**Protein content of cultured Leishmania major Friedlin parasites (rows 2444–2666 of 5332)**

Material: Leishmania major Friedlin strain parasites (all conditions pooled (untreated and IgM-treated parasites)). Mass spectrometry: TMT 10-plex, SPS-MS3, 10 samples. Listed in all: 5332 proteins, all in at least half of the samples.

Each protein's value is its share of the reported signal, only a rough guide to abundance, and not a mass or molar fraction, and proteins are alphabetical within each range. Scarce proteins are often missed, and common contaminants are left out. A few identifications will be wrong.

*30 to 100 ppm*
Gene,Protein name
LmjF.01.0580,"hypothetical protein, conserved"
LmjF.01.0640,HSP70-like protein
LmjF.02.0130,"hypothetical protein, conserved"
LmjF.02.0150,"Vps51/Vps67, putative"
LmjF.02.0560,"hypothetical protein, unknown function"
LmjF.03.0270,"FYVE zinc finger/Apolipoprotein A1/A4/E domain containing protein, putative"
LmjF.03.0580,"hypothetical protein, conserved"
LmjF.03.0620,"mitochondrial protein 99, putative"
LmjF.04.0710,"Tir chaperone protein (CesT) family/PDZ domain containing protein, putative"
LmjF.04.0800,"hypothetical protein, conserved"
LmjF.05.0390,"STE/STE11 serine/threonine-protein kinase, putative"
LmjF.05.0400,"structural maintenance of chromosome (SMC), putative"
LmjF.05.0490,"hypothetical protein, conserved"
LmjF.05.0580,"hypothetical protein, conserved"
LmjF.05.0950,"glutaminyl cyclase, putative"
LmjF.05.1130,"hypothetical protein, conserved"
LmjF.06.0040,"39S mitochondrial ribosomal protein L46, putative"
LmjF.06.0170,"Trm112p-like protein, putative"
LmjF.07.0050,alpha-adaptin-like protein
LmjF.07.0200,"phosphatidylglycerolphosphate synthase, mitochondrial, putative"
LmjF.07.0320,"hypothetical protein, conserved"
LmjF.07.0450,"hypothetical protein, conserved"
LmjF.07.0560,"ras-related protein rab-14, putative"
LmjF.07.0830,"hypothetical protein, conserved"
LmjF.07.1080,"hypothetical protein, conserved"
LmjF.08.0240,"hypothetical protein, conserved"
LmjF.08.0320,"mitochondrial associated ribonuclease, putative"
LmjF.08.1170,MRB1 complex subunit MRB3010
LmjF.09.0005,"hypothetical protein, conserved"
LmjF.09.0720,"cleavage and polyadenylation specificity factor 30 kDa subunit, putative"
LmjF.09.0790,"hypothetical protein, conserved"
LmjF.09.1260,"Bromodomain, putative"
LmjF.10.0060,thymidylate kinase-like protein
LmjF.10.0160,"hypothetical protein, conserved"
LmjF.10.0470,"GP63, leishmanolysin"
LmjF.10.0620,FLA1-binding protein
LmjF.10.0700,"RNA recognition motif. (a.k.a. RRM, RBD, or RNP domain), putative"
LmjF.10.1130,"hypothetical protein, conserved"
LmjF.11.0020,"Endoplasmic Reticulum-Golgi Intermediate Compartment (ERGIC)/Endoplasmic reticulum vesicle transporter, putative"
LmjF.11.0090,"MORN repeat, putative"
LmjF.11.0600,"Nucleolar protein 47, putative"
LmjF.11.0800,"MICOS complex subunit MIC16, putative"
LmjF.12.0040,"Mitochondrial SSU ribosomal protein 29, putative"
LmjF.12.0070,"hypothetical protein, conserved"
LmjF.13.0580,"hypothetical protein, conserved"
LmjF.13.0640,"hypothetical protein, conserved"
LmjF.13.1140,"Alpha/beta hydrolase family, putative"
LmjF.13.1380,"endomembrane protein, putative"
LmjF.13.1580,"ubiquitin-conjugating enzyme, putative"
LmjF.14.0010,"exosome complex exonuclease, putative"
LmjF.14.0520,"hypothetical protein, conserved"
LmjF.14.0780,"ribosomal protein L21, putative"
LmjF.14.1190,Bifunctional NAD(P)H-hydrate repair enzyme
LmjF.14.1450,"Vacuolar 14 Fab1-binding region/Vacuolar protein 14 C-terminal Fig4p binding, putative"
LmjF.15.0060,Eukaryotic translation initiation factor 4 gamma 1
LmjF.15.0260,"hypothetical protein, conserved"
LmjF.15.0300,Ecotin-like protein
LmjF.15.0320,"Isoprenylcysteine alpha-carbonyl methylesterase, putative"
LmjF.15.0410,"hypothetical protein, conserved"
LmjF.15.0670,"hypothetical protein, conserved"
LmjF.15.1550,"3-phosphoinositide-dependent protein kinase 1, putative"
LmjF.17.0420,"Probable N6-adenine methyltransferase, putative"
LmjF.17.0900,"hypothetical protein, conserved"
LmjF.17.1050,hydrolase-like protein
LmjF.17.1200,"hypothetical protein, conserved"
LmjF.17.1360,"L-galactonolactone oxidase, putative"
LmjF.18.0330,"DnaJ domain containing protein, putative"
LmjF.18.0570,"hypothetical protein, conserved"
LmjF.18.1480,"NADH-ubiquinone oxidoreductase complex I subunit, putative"
LmjF.18.1580,nonspecific nucleoside hydrolase
LmjF.19.0180,"mitogen-activated protein kinase 9, putative"
LmjF.19.0995,4-coumarate:coa ligase-like protein
LmjF.19.1250,"peroxin 12, putative"
LmjF.19.1350,phosphatidic acid phosphatase protein-like protein
LmjF.20.0120,"NADH-ubiquinone oxidoreductase complex I subunit, putative"
LmjF.20.1190,"cysteine peptidase, Clan CA, family C2, putative"
LmjF.21.0827,"hypothetical protein, conserved"
LmjF.21.0830,"hypothetical protein, conserved"
LmjF.21.1110,"hypothetical protein, conserved"
LmjF.22.0410,"hypothetical protein, conserved"
LmjF.22.0480,"Dynamin family, putative"
LmjF.22.1250,"hypothetical protein, conserved"
LmjF.22.1380,"mak-16-like RNA binding protein, putative"
LmjF.23.0150,"hypothetical protein, conserved"
LmjF.23.0330,"hypothetical protein, conserved"
LmjF.23.1470,"hypothetical protein, conserved"
LmjF.23.1770,"exosome component CSL4, putative"
LmjF.24.0840,"dynein arm light chain, putative"
LmjF.24.1210,"Eukaryotic translation initiation factor 1, putative"
LmjF.24.1870,"hypothetical protein, conserved"
LmjF.24.2330,"hypothetical protein, conserved"
LmjF.25.0530,"ABC transporter, mitochondrial, putative"
LmjF.25.1400,"Surp module, putative"
LmjF.25.1630,"diacylglycerol acyltransferase, putative"
LmjF.25.1720,"hypothetical protein, conserved"
LmjF.25.1810,"cytochrome c oxidase assembly protein, putative"
LmjF.25.1860,"TLP18.3, Psb32 and MOLO-1 founding proteins of phosphatase, putative"
LmjF.25.1990,"STE group serine/threonine-protein kinase, putative"
LmjF.26.0500,"hypothetical protein, conserved"
LmjF.26.0980,"CMGC/SRPK protein kinase, putative"
LmjF.26.1420,"FYVE zinc finger, putative"
LmjF.26.1970,"electon transport protein SCO1/SCO2, putative"
LmjF.26.2130,"hypothetical protein, conserved"
LmjF.26.2270,"hypothetical protein, conserved"
LmjF.26.2420,"hypothetical protein, conserved"
LmjF.27.0450,"ribosome production factor 1, putative"
LmjF.27.0470,"glycosomal transporter (GAT3), putative"
LmjF.27.0950,"hypothetical protein, conserved"
LmjF.27.1290,predicted leucine-rich repeat protein
LmjF.27.1530,MICOS complex subunit MIC10-2
LmjF.27.2090,"hypothetical protein, conserved"
LmjF.27.2180,"NLI interacting factor-like phosphatase, putative"
LmjF.28.0090,oxygen-sensing adenylate cyclase
LmjF.28.0530,RAD50 DNA repair-like protein
LmjF.28.0870,"hypothetical protein, conserved"
LmjF.28.1100,"hypothetical protein, conserved"
LmjF.28.1350,haloacid dehalogenase-like hydrolase-like protein
LmjF.28.1710,"hypothetical protein, conserved"
LmjF.28.2130,"Dynein light chain LC6, flagellar outer arm, putative"
LmjF.28.2610,"hypothetical protein, conserved"
LmjF.28.2680,cytochrome oxidase assembly protein-like protein
LmjF.29.0070,QA-SNARE protein putative
LmjF.29.0290,"zinc-finger of a C2HC-type, putative"
LmjF.29.0690,"NADH-ubiquinone oxidoreductase complex I subunit, putative"
LmjF.29.0700,"hypothetical protein, conserved"
LmjF.29.1290,"hypothetical protein, conserved"
LmjF.29.2060,"hypothetical protein, conserved"
LmjF.29.2560,"Domain of unknown function (DUF4586), putative"
LmjF.30.0150,"Leucine-rich repeat, ribonuclease inhibitor subtype domain-containing protein"
LmjF.30.0650,"hypothetical protein, conserved"
LmjF.30.0700,"nuclear movement protein, putative"
LmjF.30.0705,"hypothetical protein, conserved"
LmjF.30.1730,"hypothetical protein, conserved"
LmjF.30.2460,"heat shock 70-related protein 1, mitochondrial precursor, putative"
LmjF.30.2730,"Stabilization of polarity axis, putative"
LmjF.30.2870,"hypothetical protein, conserved"
LmjF.30.2890,"hypothetical protein, conserved"
LmjF.30.2960,"hypothetical protein, conserved"
LmjF.30.3560,"mago nashi-like protein, putative"
LmjF.31.0210,"hypothetical protein, conserved"
LmjF.31.0350,"amino acid transporter aATP11, putative"
LmjF.31.0490,"hypothetical protein, unknown function"
LmjF.31.0860,"ras-like small GTPases, putative"
LmjF.31.0990,"hypothetical protein, unknown function"
LmjF.31.1370,"hypothetical protein, conserved"
LmjF.31.1710,"hypothetical protein, conserved"
LmjF.31.1720,"Cullin protein neddylation domain containing protein, putative"
LmjF.31.2050,"CRAL/TRIO domain containing protein, putative"
LmjF.31.2290,phosphatidylethanolaminen-methyltransferase-lik e protein
LmjF.31.2440,"hypothetical protein, unknown function"
LmjF.31.2900,Nucleoporin NUP62
LmjF.31.3145,"dynein-associated protein, putative"
LmjF.32.0490,"Ras-related protein Rab4, putative"
LmjF.32.0670,"hypothetical protein, conserved"
LmjF.32.1080,"hypothetical protein, conserved"
LmjF.32.1180,"Ankyrin repeats (3 copies), putative"
LmjF.32.1260,"CRAL/TRIO domain containing protein, putative"
LmjF.32.1670,"NAD+ synthase, putative"
LmjF.32.1770,"phosphatidylethanolamine-binding protein, putative"
LmjF.32.1810,"Serine/threonine-protein kinase NEK21, putative"
LmjF.32.2010,"hypothetical protein, conserved"
LmjF.32.2530,"cyclic nucleotide-binding domain containing protein, putative"
LmjF.32.2540,"HD domain containing protein, putative"
LmjF.32.2590,"hypothetical protein, conserved"
LmjF.32.2610,Tip Of Extending FAZ protein 1
LmjF.32.2730,"hypothetical protein, conserved"
LmjF.32.3140,pyrroline-5-carboxylate synthetase-like protein
LmjF.32.3290,"hypothetical protein, conserved"
LmjF.32.3680,"3-hydroxyisobutyryl-coenzyme A hydrolase, putative"
LmjF.33.0010,"hypothetical protein, conserved"
LmjF.33.0130,"trans-splicing factor, putative"
LmjF.33.0470,"deoxyribodipyrimidine photo-lyase, putative"
LmjF.33.1740,macrophage migration inhibitory factor-like protein
LmjF.33.2250,"hypothetical protein, conserved"
LmjF.33.2770,"ubiquitin-conjugating enzyme, putative"
LmjF.33.3010,"hypothetical protein, conserved"
LmjF.33.3080,"hypothetical protein, unknown function"
LmjF.34.0040,"DnaJ domain containing protein, putative"
LmjF.34.0170,"Nucleolar protein 12 (25kDa), putative"
LmjF.34.0460,"hypothetical protein, unknown function"
LmjF.34.0720,"hypothetical protein, conserved"
LmjF.34.0850,"serine/threonine-protein phosphatase PP1, putative"
LmjF.34.1000,"myosin IB heavy chain, putative"
LmjF.34.1510,"hypothetical protein, conserved"
LmjF.34.2080,"hypothetical protein, conserved"
LmjF.34.2360,"hypothetical protein, conserved"
LmjF.34.2390,"centrin, putative"
LmjF.34.2560,"hypothetical protein, conserved"
LmjF.34.2910,"patatin-like phospholipase, putative"
LmjF.34.3030,"Retinal Maintenance, putative"
LmjF.34.4120,"Alpha/beta hydrolase family, putative"
LmjF.34.4260,"Unc104-like kinesin, putative"
LmjF.34.4270,"Cullin binding, putative"
LmjF.35.0580,"SNF-7-like protein, conserved"
LmjF.35.0840,"nuclear transmembrane protein, putative"
LmjF.35.1300,"ubiquitin-conjugating enzyme E2, putative"
LmjF.35.1450,"hypothetical protein, conserved"
LmjF.35.1510,"NLI interacting factor-like phosphatase/Zinc finger C-x8-C-x5-C-x3-H type (and similar), putative"
LmjF.35.1700,"RNA re-capping enzyme, cytoplasmic, putative"
LmjF.35.2020,"hypothetical protein, conserved"
LmjF.35.3440,"replication factor A protein 3, putative"
LmjF.35.3490,"hypothetical protein, conserved"
LmjF.35.4270,Present in the outer mitochondrial membrane proteome 6
LmjF.35.4330,"pre-RNA processing PIH1/Nop17, putative"
LmjF.35.4380,"hypothetical protein, conserved"
LmjF.35.4750,glyceraldehyde-3-phosphate dehydrogenase-like protein
LmjF.35.4820,"Histidine phosphatase superfamily (branch 1), putative"
LmjF.35.4970,"hypothetical protein, conserved"
LmjF.35.5060,"hypothetical protein, conserved"
LmjF.36.0020,histone H4
LmjF.36.0560,"hypothetical protein, conserved"
LmjF.36.1500,"hypothetical protein, conserved"
LmjF.36.1910,"T-lymphocyte triggering factor, putative"
LmjF.36.3170,"CobW/HypB/UreG, nucleotide-binding domain containing protein, putative"
LmjF.36.3420,vacuolar protein sorting-associated protein-like protein
LmjF.36.4020,"Golgi SNAP receptor complex member 1, putative"
LmjF.36.4300,trypanothione synthetase-like protein
LmjF.36.4530,"ABC1 protein, putative"
LmjF.36.4700,myosin heavy chain kinase a-like protein
LmjF.36.5040,"hypothetical protein, conserved"
LmjF.36.6310,"homocysteine S-methyltransferase, putative"
LmjF.36.6440,"hypothetical protein, conserved"
LmjF.36.6590,"Sperm tail/Sperm tail C-terminal domain containing protein, putative"